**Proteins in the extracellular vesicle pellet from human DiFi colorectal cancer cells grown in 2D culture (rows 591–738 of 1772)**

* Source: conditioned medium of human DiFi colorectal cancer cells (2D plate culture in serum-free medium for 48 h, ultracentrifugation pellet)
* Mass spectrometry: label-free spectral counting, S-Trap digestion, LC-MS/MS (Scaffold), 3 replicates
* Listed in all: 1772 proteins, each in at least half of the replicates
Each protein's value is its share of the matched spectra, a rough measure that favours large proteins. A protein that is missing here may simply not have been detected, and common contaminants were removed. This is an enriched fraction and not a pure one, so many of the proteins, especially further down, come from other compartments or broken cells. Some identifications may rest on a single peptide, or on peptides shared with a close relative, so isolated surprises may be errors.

{"Rank": 591, "Gene name": "PSMA3", "Accession": "P25788", "Protein": "Proteasome subunit alpha type-3", "Amount (%)": 0.044, "Found in": "3/3", "Annotated in": "cytoplasm and nucleus"}
{"Rank": 592, "Gene name": "ALDH9A1", "Accession": "P49189", "Protein": "4-trimethylaminobutyraldehyde dehydrogenase", "Amount (%)": 0.044, "Found in": "3/3", "Annotated in": "cytoplasm and cytosol"}
{"Rank": 593, "Gene name": "GGH", "Accession": "Q92820", "Protein": "Gamma-glutamyl hydrolase", "Amount (%)": 0.044, "Found in": "3/3", "Annotated in": "secreted and extracellular space"}
{"Rank": 594, "Gene name": "AKR7A3", "Accession": "O95154", "Protein": "Aldo-keto reductase family 7 member A3", "Amount (%)": 0.044, "Found in": "3/3", "Annotated in": "cytoplasm"}
{"Rank": 595, "Gene name": "ILF2", "Accession": "Q12905", "Protein": "Interleukin enhancer-binding factor 2", "Amount (%)": 0.044, "Found in": "3/3", "Annotated in": "nucleus and nucleolus"}
{"Rank": 596, "Gene name": "RPL18A", "Accession": "Q02543", "Protein": "Large ribosomal subunit protein eL20", "Amount (%)": 0.044, "Found in": "3/3", "Annotated in": "cytoplasm"}
{"Rank": 597, "Gene name": "H1-5", "Accession": "P16401", "Protein": "Histone H1.5", "Amount (%)": 0.043, "Found in": "3/3", "Annotated in": "nucleus and chromosome"}
{"Rank": 598, "Gene name": "HSP90B1", "Accession": "P14625", "Protein": "Endoplasmin", "Amount (%)": 0.043, "Found in": "3/3", "Annotated in": "endoplasmic reticulum and sarcoplasmic reticulum lumen"}
{"Rank": 599, "Gene name": "RPL15", "Accession": "P61313", "Protein": "Large ribosomal subunit protein eL15", "Amount (%)": 0.043, "Found in": "3/3", "Annotated in": "cytoplasm"}
{"Rank": 600, "Gene name": "SRPK1", "Accession": "Q96SB4", "Protein": "SRSF protein kinase 1", "Amount (%)": 0.043, "Found in": "3/3", "Annotated in": "cytoplasm and nucleus"}
{"Rank": 601, "Gene name": "HTT", "Accession": "P42858", "Protein": "Huntingtin", "Amount (%)": 0.043, "Found in": "3/3", "Annotated in": "cytoplasm and nucleus"}
{"Rank": 602, "Gene name": "PPP1R7", "Accession": "Q15435", "Protein": "Protein phosphatase 1 regulatory subunit 7", "Amount (%)": 0.043, "Found in": "3/3", "Annotated in": "nucleus"}
{"Rank": 603, "Gene name": "PTPRA", "Accession": "P18433", "Protein": "Receptor-type tyrosine-protein phosphatase alpha", "Amount (%)": 0.043, "Found in": "3/3", "Annotated in": "cell membrane and cell junction"}
{"Rank": 604, "Gene name": "JAG1", "Accession": "P78504", "Protein": "Protein jagged-1", "Amount (%)": 0.043, "Found in": "3/3", "Annotated in": "membrane and cell membrane"}
{"Rank": 605, "Gene name": "DSTN", "Accession": "P60981", "Protein": "Destrin", "Amount (%)": 0.043, "Found in": "3/3", "Annotated in": ""}
{"Rank": 606, "Gene name": "PFKP", "Accession": "Q01813", "Protein": "ATP-dependent 6-phosphofructokinase, platelet type", "Amount (%)": 0.043, "Found in": "3/3", "Annotated in": "cytoplasm"}
{"Rank": 607, "Gene name": "IDH2", "Accession": "P48735", "Protein": "Isocitrate dehydrogenase [NADP], mitochondrial", "Amount (%)": 0.043, "Found in": "3/3", "Annotated in": "mitochondrion"}
{"Rank": 608, "Gene name": "HS6ST2", "Accession": "Q96MM7", "Protein": "Heparan-sulfate 6-O-sulfotransferase 2", "Amount (%)": 0.042, "Found in": "3/3", "Annotated in": "membrane"}
{"Rank": 609, "Gene name": "SMPDL3B", "Accession": "Q92485", "Protein": "Acid sphingomyelinase-like phosphodiesterase 3b", "Amount (%)": 0.042, "Found in": "3/3", "Annotated in": "secreted and cell membrane"}
{"Rank": 610, "Gene name": "PSMB5", "Accession": "P28074", "Protein": "Proteasome subunit beta type-5", "Amount (%)": 0.042, "Found in": "3/3", "Annotated in": "cytoplasm and nucleus"}
{"Rank": 611, "Gene name": "KPNA1", "Accession": "P52294", "Protein": "Importin subunit alpha-5", "Amount (%)": 0.042, "Found in": "3/3", "Annotated in": "cytoplasm and nucleus"}
{"Rank": 612, "Gene name": "PCBP1", "Accession": "Q15365", "Protein": "Poly(rC)-binding protein 1", "Amount (%)": 0.042, "Found in": "3/3", "Annotated in": "nucleus and cytoplasm"}
{"Rank": 613, "Gene name": "ALDH18A1", "Accession": "P54886", "Protein": "Delta-1-pyrroline-5-carboxylate synthase", "Amount (%)": 0.042, "Found in": "3/3", "Annotated in": "mitochondrion"}
{"Rank": 614, "Gene name": "ARPC2", "Accession": "O15144", "Protein": "Actin-related protein 2/3 complex subunit 2", "Amount (%)": 0.042, "Found in": "3/3", "Annotated in": "cytoplasm and cytoskeleton"}
{"Rank": 615, "Gene name": "RPA1", "Accession": "P27694", "Protein": "Replication protein A 70 kDa DNA-binding subunit", "Amount (%)": 0.042, "Found in": "3/3", "Annotated in": "nucleus and pml body"}
{"Rank": 616, "Gene name": "SEPTIN8", "Accession": "Q92599", "Protein": "Septin-8", "Amount (%)": 0.042, "Found in": "3/3", "Annotated in": "cytoplasm and cytoskeleton"}
{"Rank": 617, "Gene name": "CAPZA2", "Accession": "P47755", "Protein": "F-actin-capping protein subunit alpha-2", "Amount (%)": 0.042, "Found in": "3/3", "Annotated in": ""}
{"Rank": 618, "Gene name": "XPNPEP1", "Accession": "Q9NQW7", "Protein": "Xaa-Pro aminopeptidase 1", "Amount (%)": 0.042, "Found in": "3/3", "Annotated in": "cytoplasm and cytosol"}
{"Rank": 619, "Gene name": "GSPT1", "Accession": "P15170", "Protein": "Eukaryotic peptide chain release factor GTP-binding subunit ERF3A", "Amount (%)": 0.042, "Found in": "3/3", "Annotated in": ""}
{"Rank": 620, "Gene name": "RPL11", "Accession": "P62913", "Protein": "Large ribosomal subunit protein uL5", "Amount (%)": 0.041, "Found in": "3/3", "Annotated in": "nucleus and nucleolus"}
{"Rank": 621, "Gene name": "PREP", "Accession": "P48147", "Protein": "Prolyl endopeptidase", "Amount (%)": 0.041, "Found in": "3/3", "Annotated in": "cytoplasm"}
{"Rank": 622, "Gene name": "WDR77", "Accession": "Q9BQA1", "Protein": "Methylosome protein WDR77", "Amount (%)": 0.041, "Found in": "3/3", "Annotated in": "nucleus and cytoplasm"}
{"Rank": 623, "Gene name": "CTBP1", "Accession": "Q13363", "Protein": "C-terminal-binding protein 1", "Amount (%)": 0.041, "Found in": "3/3", "Annotated in": "cytoplasm and nucleus"}
{"Rank": 624, "Gene name": "SEH1L", "Accession": "Q96EE3", "Protein": "Nucleoporin SEH1", "Amount (%)": 0.041, "Found in": "3/3", "Annotated in": "chromosome and centromere"}
{"Rank": 625, "Gene name": "RRP9", "Accession": "O43818", "Protein": "U3 small nucleolar RNA-interacting protein 2", "Amount (%)": 0.041, "Found in": "3/3", "Annotated in": "nucleus and nucleolus"}
{"Rank": 626, "Gene name": "KDM1A", "Accession": "O60341", "Protein": "Lysine-specific histone demethylase 1A", "Amount (%)": 0.041, "Found in": "3/3", "Annotated in": "nucleus and chromosome"}
{"Rank": 627, "Gene name": "CD151", "Accession": "P48509", "Protein": "CD151 antigen", "Amount (%)": 0.041, "Found in": "3/3", "Annotated in": "cell membrane"}
{"Rank": 628, "Gene name": "PFKM", "Accession": "P08237", "Protein": "ATP-dependent 6-phosphofructokinase, muscle type", "Amount (%)": 0.041, "Found in": "3/3", "Annotated in": "cytoplasm"}
{"Rank": 629, "Gene name": "ARPC1B", "Accession": "O15143", "Protein": "Actin-related protein 2/3 complex subunit 1B", "Amount (%)": 0.041, "Found in": "3/3", "Annotated in": "cytoplasm and cytoskeleton"}
{"Rank": 630, "Gene name": "PDCD6", "Accession": "O75340", "Protein": "Programmed cell death protein 6", "Amount (%)": 0.041, "Found in": "3/3", "Annotated in": "endoplasmic reticulum and cytoplasmic vesicle"}
{"Rank": 631, "Gene name": "CORO1C", "Accession": "Q9ULV4", "Protein": "Coronin-1C", "Amount (%)": 0.041, "Found in": "3/3", "Annotated in": "cell membrane and cell projection"}
{"Rank": 632, "Gene name": "PSMB4", "Accession": "P28070", "Protein": "Proteasome subunit beta type-4", "Amount (%)": 0.041, "Found in": "3/3", "Annotated in": "cytoplasm and nucleus"}
{"Rank": 633, "Gene name": "FARP2", "Accession": "O94887", "Protein": "FERM, ARHGEF and pleckstrin domain-containing protein 2", "Amount (%)": 0.04, "Found in": "3/3", "Annotated in": ""}
{"Rank": 634, "Gene name": "GLG1", "Accession": "Q92896", "Protein": "Golgi apparatus protein 1", "Amount (%)": 0.04, "Found in": "3/3", "Annotated in": "Golgi and cytoplasm"}
{"Rank": 635, "Gene name": "KPNA3", "Accession": "O00505", "Protein": "Importin subunit alpha-4", "Amount (%)": 0.04, "Found in": "3/3", "Annotated in": "cytoplasm and nucleus"}
{"Rank": 636, "Gene name": "NUP98", "Accession": "P52948", "Protein": "Nuclear pore complex protein Nup98-Nup96", "Amount (%)": 0.04, "Found in": "3/3", "Annotated in": "nucleus and nuclear pore complex"}
{"Rank": 637, "Gene name": "OLA1", "Accession": "Q9NTK5", "Protein": "Obg-like ATPase 1", "Amount (%)": 0.04, "Found in": "3/3", "Annotated in": "cytoplasm and nucleus"}
{"Rank": 638, "Gene name": "MYL12A", "Accession": "P19105", "Protein": "Myosin regulatory light chain 12A", "Amount (%)": 0.04, "Found in": "3/3", "Annotated in": ""}
{"Rank": 639, "Gene name": "SNRPD1", "Accession": "P62314", "Protein": "Small nuclear ribonucleoprotein Sm D1", "Amount (%)": 0.04, "Found in": "3/3", "Annotated in": "cytoplasm and cytosol"}
{"Rank": 640, "Gene name": "RAP2A", "Accession": "P10114", "Protein": "Ras-related protein Rap-2a", "Amount (%)": 0.04, "Found in": "2/3", "Annotated in": "midbody and cell projection"}
{"Rank": 641, "Gene name": "F11R", "Accession": "Q9Y624", "Protein": "Junctional adhesion molecule A", "Amount (%)": 0.04, "Found in": "3/3", "Annotated in": "cell junction and tight junction"}
{"Rank": 642, "Gene name": "ZDHHC20", "Accession": "Q5W0Z9", "Protein": "Palmitoyltransferase ZDHHC20", "Amount (%)": 0.04, "Found in": "3/3", "Annotated in": "Golgi and cell membrane"}
{"Rank": 643, "Gene name": "LAMP1", "Accession": "P11279", "Protein": "Lysosome-associated membrane glycoprotein 1", "Amount (%)": 0.039, "Found in": "3/3", "Annotated in": "lysosome and endosome membrane"}
{"Rank": 644, "Gene name": "SEPTIN11", "Accession": "Q9NVA2", "Protein": "Septin-11", "Amount (%)": 0.039, "Found in": "3/3", "Annotated in": "cytoplasm and cytoskeleton"}
{"Rank": 645, "Gene name": "ACACA", "Accession": "Q13085", "Protein": "Acetyl-CoA carboxylase 1", "Amount (%)": 0.039, "Found in": "3/3", "Annotated in": "cytoplasm and cytosol"}
{"Rank": 646, "Gene name": "ATP6V1A", "Accession": "P38606", "Protein": "V-type proton ATPase catalytic subunit A", "Amount (%)": 0.039, "Found in": "3/3", "Annotated in": "cytoplasm and cytosol"}
{"Rank": 647, "Gene name": "TNIK", "Accession": "Q9UKE5", "Protein": "TRAF2 and NCK-interacting protein kinase", "Amount (%)": 0.039, "Found in": "3/3", "Annotated in": "nucleus and cytoplasm"}
{"Rank": 648, "Gene name": "EFNB1", "Accession": "P98172", "Protein": "Ephrin-B1", "Amount (%)": 0.039, "Found in": "3/3", "Annotated in": "cell membrane and membrane raft"}
{"Rank": 649, "Gene name": "RPS6", "Accession": "P62753", "Protein": "Small ribosomal subunit protein eS6", "Amount (%)": 0.039, "Found in": "3/3", "Annotated in": "cytoplasm and nucleus"}
{"Rank": 650, "Gene name": "CPNE3", "Accession": "O75131", "Protein": "Copine-3", "Amount (%)": 0.039, "Found in": "3/3", "Annotated in": "nucleus and cytoplasm"}
{"Rank": 651, "Gene name": "PCID2", "Accession": "Q5JVF3", "Protein": "PCI domain-containing protein 2", "Amount (%)": 0.039, "Found in": "3/3", "Annotated in": "cytoplasm and nucleus"}
{"Rank": 652, "Gene name": "ARHGAP1", "Accession": "Q07960", "Protein": "Rho GTPase-activating protein 1", "Amount (%)": 0.039, "Found in": "3/3", "Annotated in": "cytoplasm"}
{"Rank": 653, "Gene name": "DLG1", "Accession": "Q12959", "Protein": "Disks large homolog 1", "Amount (%)": 0.039, "Found in": "3/3", "Annotated in": "cell membrane and basolateral cell membrane"}
{"Rank": 654, "Gene name": "DNAJC3", "Accession": "Q13217", "Protein": "DnaJ homolog subfamily C member 3", "Amount (%)": 0.039, "Found in": "3/3", "Annotated in": "endoplasmic reticulum"}
{"Rank": 655, "Gene name": "CUL4B", "Accession": "Q13620", "Protein": "Cullin-4B", "Amount (%)": 0.039, "Found in": "3/3", "Annotated in": "cytoplasm and nucleus"}
{"Rank": 656, "Gene name": "DDX39A", "Accession": "O00148", "Protein": "ATP-dependent RNA helicase DDX39A", "Amount (%)": 0.039, "Found in": "3/3", "Annotated in": "nucleus and cytoplasm"}
{"Rank": 657, "Gene name": "ALDH2", "Accession": "P05091", "Protein": "Aldehyde dehydrogenase, mitochondrial", "Amount (%)": 0.039, "Found in": "3/3", "Annotated in": "mitochondrion"}
{"Rank": 658, "Gene name": "NOP2", "Accession": "P46087", "Protein": "28S rRNA (cytosine(4447)-C(5))-methyltransferase", "Amount (%)": 0.039, "Found in": "3/3", "Annotated in": "nucleus and nucleolus"}
{"Rank": 659, "Gene name": "RPL17", "Accession": "P18621", "Protein": "Large ribosomal subunit protein uL22", "Amount (%)": 0.039, "Found in": "3/3", "Annotated in": "cytoplasm"}
{"Rank": 660, "Gene name": "GNAI2", "Accession": "P04899", "Protein": "Guanine nucleotide-binding protein G(i) subunit alpha-2", "Amount (%)": 0.038, "Found in": "3/3", "Annotated in": "cytoplasm and cytoskeleton"}
{"Rank": 661, "Gene name": "H2AX", "Accession": "P16104", "Protein": "Histone H2AX", "Amount (%)": 0.038, "Found in": "3/3", "Annotated in": "nucleus and chromosome"}
{"Rank": 662, "Gene name": "ACOT11", "Accession": "Q8WXI4", "Protein": "Acyl-coenzyme A thioesterase 11", "Amount (%)": 0.038, "Found in": "3/3", "Annotated in": "mitochondrion and cytoplasm"}
{"Rank": 663, "Gene name": "PLAA", "Accession": "Q9Y263", "Protein": "Phospholipase A-2-activating protein", "Amount (%)": 0.038, "Found in": "3/3", "Annotated in": "nucleus and cytoplasm"}
{"Rank": 664, "Gene name": "RALB", "Accession": "P11234", "Protein": "Ras-related protein Ral-B", "Amount (%)": 0.038, "Found in": "3/3", "Annotated in": "cell membrane and midbody"}
{"Rank": 665, "Gene name": "GMPPA", "Accession": "Q96IJ6", "Protein": "Mannose-1-phosphate guanylyltransferase regulatory subunit alpha", "Amount (%)": 0.038, "Found in": "3/3", "Annotated in": "cytoplasm"}
{"Rank": 666, "Gene name": "POLR1A", "Accession": "O95602", "Protein": "DNA-directed RNA polymerase I subunit RPA1", "Amount (%)": 0.038, "Found in": "3/3", "Annotated in": "nucleus and nucleolus"}
{"Rank": 667, "Gene name": "RALA", "Accession": "P11233", "Protein": "Ras-related protein Ral-A", "Amount (%)": 0.038, "Found in": "3/3", "Annotated in": "cell membrane and cleavage furrow"}
{"Rank": 668, "Gene name": "CORO1A", "Accession": "P31146", "Protein": "Coronin-1A", "Amount (%)": 0.038, "Found in": "3/3", "Annotated in": "cytoplasm and cytoskeleton"}
{"Rank": 669, "Gene name": "RSL1D1", "Accession": "O76021", "Protein": "Ribosomal L1 domain-containing protein 1", "Amount (%)": 0.038, "Found in": "3/3", "Annotated in": "nucleus and nucleolus"}
{"Rank": 670, "Gene name": "ABCF1", "Accession": "Q8NE71", "Protein": "ATP-binding cassette sub-family F member 1", "Amount (%)": 0.037, "Found in": "3/3", "Annotated in": "cytoplasm and nucleus"}
{"Rank": 671, "Gene name": "PRDX6", "Accession": "P30041", "Protein": "Peroxiredoxin-6", "Amount (%)": 0.037, "Found in": "3/3", "Annotated in": "cytoplasm and lysosome"}
{"Rank": 672, "Gene name": "SRRT", "Accession": "Q9BXP5", "Protein": "Serrate RNA effector molecule homolog", "Amount (%)": 0.037, "Found in": "3/3", "Annotated in": "nucleus and nucleoplasm"}
{"Rank": 673, "Gene name": "AP3B1", "Accession": "O00203", "Protein": "AP-3 complex subunit beta-1", "Amount (%)": 0.037, "Found in": "3/3", "Annotated in": "cytoplasmic vesicle and clathrin-coated vesicle membrane"}
{"Rank": 674, "Gene name": "CHMP4B", "Accession": "Q9H444", "Protein": "Charged multivesicular body protein 4b", "Amount (%)": 0.037, "Found in": "3/3", "Annotated in": "cytoplasm and cytosol"}
{"Rank": 675, "Gene name": "AKR7A2", "Accession": "O43488", "Protein": "Aflatoxin B1 aldehyde reductase member 2", "Amount (%)": 0.037, "Found in": "3/3", "Annotated in": "mitochondrion and Golgi"}
{"Rank": 676, "Gene name": "ARF6", "Accession": "P62330", "Protein": "ADP-ribosylation factor 6", "Amount (%)": 0.037, "Found in": "3/3", "Annotated in": "cytoplasm and cytosol"}
{"Rank": 677, "Gene name": "NRAS", "Accession": "P01111", "Protein": "GTPase NRas", "Amount (%)": 0.037, "Found in": "3/3", "Annotated in": "cell membrane and Golgi"}
{"Rank": 678, "Gene name": "MPST", "Accession": "P25325", "Protein": "3-mercaptopyruvate sulfurtransferase", "Amount (%)": 0.036, "Found in": "3/3", "Annotated in": "cytoplasm and mitochondrion"}
{"Rank": 679, "Gene name": "TNK2", "Accession": "Q07912", "Protein": "Activated CDC42 kinase 1", "Amount (%)": 0.036, "Found in": "3/3", "Annotated in": "cell membrane and nucleus"}
{"Rank": 680, "Gene name": "POLD1", "Accession": "P28340", "Protein": "DNA polymerase delta catalytic subunit", "Amount (%)": 0.035, "Found in": "3/3", "Annotated in": "nucleus"}
{"Rank": 681, "Gene name": "CAPN7", "Accession": "Q9Y6W3", "Protein": "Calpain-7", "Amount (%)": 0.035, "Found in": "3/3", "Annotated in": "nucleus"}
{"Rank": 682, "Gene name": "FYN", "Accession": "P06241", "Protein": "Tyrosine-protein kinase Fyn", "Amount (%)": 0.035, "Found in": "3/3", "Annotated in": "cytoplasm and nucleus"}
{"Rank": 683, "Gene name": "RCC1", "Accession": "P18754", "Protein": "Regulator of chromosome condensation", "Amount (%)": 0.035, "Found in": "3/3", "Annotated in": "nucleus and chromosome"}
{"Rank": 684, "Gene name": "TSPAN15", "Accession": "O95858", "Protein": "Tetraspanin-15", "Amount (%)": 0.035, "Found in": "3/3", "Annotated in": "cell membrane and late endosome membrane"}
{"Rank": 685, "Gene name": "POLR2B", "Accession": "P30876", "Protein": "DNA-directed RNA polymerase II subunit RPB2", "Amount (%)": 0.035, "Found in": "3/3", "Annotated in": "nucleus"}
{"Rank": 686, "Gene name": "CKMT1A", "Accession": "P12532", "Protein": "Creatine kinase U-type, mitochondrial", "Amount (%)": 0.035, "Found in": "3/3", "Annotated in": "mitochondrion"}
{"Rank": 687, "Gene name": "CSNK2A1", "Accession": "P68400", "Protein": "Casein kinase II subunit alpha", "Amount (%)": 0.035, "Found in": "3/3", "Annotated in": "nucleus"}
{"Rank": 688, "Gene name": "HTATIP2", "Accession": "Q9BUP3", "Protein": "Protein HTATIP2", "Amount (%)": 0.035, "Found in": "3/3", "Annotated in": "cytoplasm"}
{"Rank": 689, "Gene name": "THOC6", "Accession": "Q86W42", "Protein": "THO complex subunit 6", "Amount (%)": 0.034, "Found in": "3/3", "Annotated in": "nucleus"}
{"Rank": 690, "Gene name": "DTX2", "Accession": "Q86UW9", "Protein": "Probable E3 ubiquitin-protein ligase DTX2", "Amount (%)": 0.034, "Found in": "3/3", "Annotated in": "cytoplasm and nucleus"}
{"Rank": 691, "Gene name": "TOR1B", "Accession": "O14657", "Protein": "Torsin-1B", "Amount (%)": 0.034, "Found in": "3/3", "Annotated in": "endoplasmic reticulum and nucleus"}
{"Rank": 692, "Gene name": "RPS17", "Accession": "P08708", "Protein": "Small ribosomal subunit protein eS17", "Amount (%)": 0.034, "Found in": "3/3", "Annotated in": "cytoplasm and nucleus"}
{"Rank": 693, "Gene name": "FGL2", "Accession": "Q14314", "Protein": "Fibroleukin", "Amount (%)": 0.034, "Found in": "3/3", "Annotated in": "secreted"}
{"Rank": 694, "Gene name": "DNAJC13", "Accession": "O75165", "Protein": "DnaJ homolog subfamily C member 13", "Amount (%)": 0.034, "Found in": "3/3", "Annotated in": "early endosome and early endosome membrane"}
{"Rank": 695, "Gene name": "RAB2A", "Accession": "P61019", "Protein": "Ras-related protein Rab-2A", "Amount (%)": 0.034, "Found in": "3/3", "Annotated in": "endoplasmic reticulum and melanosome"}
{"Rank": 696, "Gene name": "MAT2A", "Accession": "P31153", "Protein": "S-adenosylmethionine synthase isoform type-2", "Amount (%)": 0.034, "Found in": "3/3", "Annotated in": ""}
{"Rank": 697, "Gene name": "USP24", "Accession": "Q9UPU5", "Protein": "Ubiquitin carboxyl-terminal hydrolase 24", "Amount (%)": 0.034, "Found in": "3/3", "Annotated in": ""}
{"Rank": 698, "Gene name": "EFTUD2", "Accession": "Q15029", "Protein": "116 kDa U5 small nuclear ribonucleoprotein component", "Amount (%)": 0.034, "Found in": "3/3", "Annotated in": "nucleus"}
{"Rank": 699, "Gene name": "CCAR1", "Accession": "Q8IX12", "Protein": "Cell division cycle and apoptosis regulator protein 1", "Amount (%)": 0.034, "Found in": "3/3", "Annotated in": "cytoplasm and perinuclear region"}
{"Rank": 700, "Gene name": "PTBP1", "Accession": "P26599", "Protein": "Polypyrimidine tract-binding protein 1", "Amount (%)": 0.034, "Found in": "3/3", "Annotated in": "nucleus"}
{"Rank": 701, "Gene name": "SF3A3", "Accession": "Q12874", "Protein": "Splicing factor 3A subunit 3", "Amount (%)": 0.034, "Found in": "3/3", "Annotated in": "nucleus"}
{"Rank": 702, "Gene name": "RPS6KA1", "Accession": "Q15418", "Protein": "Ribosomal protein S6 kinase alpha-1", "Amount (%)": 0.034, "Found in": "3/3", "Annotated in": "nucleus and cytoplasm"}
{"Rank": 703, "Gene name": "NAA10", "Accession": "P41227", "Protein": "N-alpha-acetyltransferase 10", "Amount (%)": 0.034, "Found in": "3/3", "Annotated in": "cytoplasm and nucleus"}
{"Rank": 704, "Gene name": "IQGAP3", "Accession": "Q86VI3", "Protein": "Ras GTPase-activating-like protein IQGAP3", "Amount (%)": 0.034, "Found in": "2/3", "Annotated in": ""}
{"Rank": 705, "Gene name": "SHMT1", "Accession": "P34896", "Protein": "Serine hydroxymethyltransferase, cytosolic", "Amount (%)": 0.034, "Found in": "3/3", "Annotated in": "cytoplasm"}
{"Rank": 706, "Gene name": "GRHPR", "Accession": "Q9UBQ7", "Protein": "Glyoxylate reductase/hydroxypyruvate reductase", "Amount (%)": 0.033, "Found in": "3/3", "Annotated in": ""}
{"Rank": 707, "Gene name": "TRMT61A", "Accession": "Q96FX7", "Protein": "tRNA (adenine(58)-N(1))-methyltransferase catalytic subunit TRMT61A", "Amount (%)": 0.033, "Found in": "3/3", "Annotated in": "nucleus"}
{"Rank": 708, "Gene name": "ACP3", "Accession": "P15309", "Protein": "Prostatic acid phosphatase", "Amount (%)": 0.033, "Found in": "3/3", "Annotated in": "secreted and cell membrane"}
{"Rank": 709, "Gene name": "GNAS", "Accession": "Q5JWF2", "Protein": "Guanine nucleotide-binding protein G(s) subunit alpha isoforms XLas", "Amount (%)": 0.033, "Found in": "3/3", "Annotated in": "cell membrane and apical cell membrane"}
{"Rank": 710, "Gene name": "P4HB", "Accession": "P07237", "Protein": "Protein disulfide-isomerase", "Amount (%)": 0.033, "Found in": "3/3", "Annotated in": "endoplasmic reticulum and melanosome"}
{"Rank": 711, "Gene name": "SLC7A1", "Accession": "P30825", "Protein": "High affinity cationic amino acid transporter 1", "Amount (%)": 0.033, "Found in": "3/3", "Annotated in": "cell membrane"}
{"Rank": 712, "Gene name": "CUL1", "Accession": "Q13616", "Protein": "Cullin-1", "Amount (%)": 0.033, "Found in": "3/3", "Annotated in": ""}
{"Rank": 713, "Gene name": "PCBP2", "Accession": "Q15366", "Protein": "Poly(rC)-binding protein 2", "Amount (%)": 0.033, "Found in": "3/3", "Annotated in": "nucleus and cytoplasm"}
{"Rank": 714, "Gene name": "PRPS1", "Accession": "P60891", "Protein": "Ribose-phosphate pyrophosphokinase 1", "Amount (%)": 0.033, "Found in": "2/3", "Annotated in": ""}
{"Rank": 715, "Gene name": "PSMD8", "Accession": "P48556", "Protein": "26S proteasome non-ATPase regulatory subunit 8", "Amount (%)": 0.033, "Found in": "3/3", "Annotated in": ""}
{"Rank": 716, "Gene name": "HEXB", "Accession": "P07686", "Protein": "Beta-hexosaminidase subunit beta", "Amount (%)": 0.033, "Found in": "3/3", "Annotated in": "lysosome and cytoplasmic vesicle"}
{"Rank": 717, "Gene name": "LRBA", "Accession": "P50851", "Protein": "Lipopolysaccharide-responsive and beige-like anchor protein", "Amount (%)": 0.033, "Found in": "3/3", "Annotated in": "cell membrane and endoplasmic reticulum"}
{"Rank": 718, "Gene name": "WDR82", "Accession": "Q6UXN9", "Protein": "WD repeat-containing protein 82", "Amount (%)": 0.033, "Found in": "3/3", "Annotated in": "nucleus and chromosome"}
{"Rank": 719, "Gene name": "RPL8", "Accession": "P62917", "Protein": "Large ribosomal subunit protein uL2", "Amount (%)": 0.033, "Found in": "3/3", "Annotated in": "cytoplasm"}
{"Rank": 720, "Gene name": "SRSF7", "Accession": "Q16629", "Protein": "Serine/arginine-rich splicing factor 7", "Amount (%)": 0.033, "Found in": "3/3", "Annotated in": "nucleus and cytoplasm"}
{"Rank": 721, "Gene name": "SYNCRIP", "Accession": "O60506", "Protein": "Heterogeneous nuclear ribonucleoprotein Q", "Amount (%)": 0.033, "Found in": "3/3", "Annotated in": "cytoplasm and microsome"}
{"Rank": 722, "Gene name": "LLGL2", "Accession": "Q6P1M3", "Protein": "LLGL scribble cell polarity complex component 2", "Amount (%)": 0.033, "Found in": "3/3", "Annotated in": "cytoplasm"}
{"Rank": 723, "Gene name": "OTUB1", "Accession": "Q96FW1", "Protein": "Ubiquitin thioesterase OTUB1", "Amount (%)": 0.033, "Found in": "3/3", "Annotated in": "cytoplasm"}
{"Rank": 724, "Gene name": "KNTC1", "Accession": "P50748", "Protein": "Kinetochore-associated protein 1", "Amount (%)": 0.033, "Found in": "3/3", "Annotated in": "cytoplasm and nucleus"}
{"Rank": 725, "Gene name": "IDE", "Accession": "P14735", "Protein": "Insulin-degrading enzyme", "Amount (%)": 0.032, "Found in": "3/3", "Annotated in": "cytoplasm and cytosol"}
{"Rank": 726, "Gene name": "SPINT1", "Accession": "O43278", "Protein": "Kunitz-type protease inhibitor 1", "Amount (%)": 0.032, "Found in": "3/3", "Annotated in": "secreted and cytoplasm"}
{"Rank": 727, "Gene name": "PPP6C", "Accession": "O00743", "Protein": "Serine/threonine-protein phosphatase 6 catalytic subunit", "Amount (%)": 0.032, "Found in": "3/3", "Annotated in": "mitochondrion and cytoplasm"}
{"Rank": 728, "Gene name": "DDX21", "Accession": "Q9NR30", "Protein": "Nucleolar RNA helicase 2", "Amount (%)": 0.032, "Found in": "3/3", "Annotated in": "nucleus and nucleolus"}
{"Rank": 729, "Gene name": "CHD4", "Accession": "Q14839", "Protein": "Chromodomain-helicase-DNA-binding protein 4", "Amount (%)": 0.032, "Found in": "3/3", "Annotated in": "nucleus and cytoplasm"}
{"Rank": 730, "Gene name": "TM9SF3", "Accession": "Q9HD45", "Protein": "Transmembrane 9 superfamily member 3", "Amount (%)": 0.032, "Found in": "3/3", "Annotated in": "membrane"}
{"Rank": 731, "Gene name": "RAD50", "Accession": "Q92878", "Protein": "DNA repair protein RAD50", "Amount (%)": 0.032, "Found in": "3/3", "Annotated in": "nucleus and chromosome"}
{"Rank": 732, "Gene name": "PTPRK", "Accession": "Q15262", "Protein": "Receptor-type tyrosine-protein phosphatase kappa", "Amount (%)": 0.032, "Found in": "3/3", "Annotated in": "cell junction and adherens junction"}
{"Rank": 733, "Gene name": "LYPLA1", "Accession": "O75608", "Protein": "Acyl-protein thioesterase 1", "Amount (%)": 0.032, "Found in": "3/3", "Annotated in": "cytoplasm and cell membrane"}
{"Rank": 734, "Gene name": "SRSF3", "Accession": "P84103", "Protein": "Serine/arginine-rich splicing factor 3", "Amount (%)": 0.032, "Found in": "3/3", "Annotated in": "nucleus and cytoplasm"}
{"Rank": 735, "Gene name": "SNTB1", "Accession": "Q13884", "Protein": "Beta-1-syntrophin", "Amount (%)": 0.032, "Found in": "3/3", "Annotated in": "cell membrane and sarcolemma"}
{"Rank": 736, "Gene name": "CD46", "Accession": "P15529", "Protein": "Membrane cofactor protein", "Amount (%)": 0.032, "Found in": "3/3", "Annotated in": "cytoplasmic vesicle and secretory vesicle"}
{"Rank": 737, "Gene name": "PCK2", "Accession": "Q16822", "Protein": "Phosphoenolpyruvate carboxykinase [GTP], mitochondrial", "Amount (%)": 0.032, "Found in": "3/3", "Annotated in": "mitochondrion"}
{"Rank": 738, "Gene name": "RAB8A", "Accession": "P61006", "Protein": "Ras-related protein Rab-8A", "Amount (%)": 0.032, "Found in": "3/3", "Annotated in": "cell membrane and Golgi"}